# NADH dehydrogenase [ubiquinone] 1 alpha subcomplex subunit 10, mitochondrial (NDUFA10) in Felis catus

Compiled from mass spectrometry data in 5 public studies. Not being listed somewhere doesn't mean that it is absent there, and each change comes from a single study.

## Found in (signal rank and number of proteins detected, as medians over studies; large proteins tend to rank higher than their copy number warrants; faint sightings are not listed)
brain; #180 of 1300 (1 study)
renal medulla; #270 of 2400 (1 study)
heart; #140 of 530 (1 study)
renal cortex; #350 of 2600 (1 study)
skeletal muscle; #350 of 2100 (1 study)
oocytes; #1000 of 3200 (1 study)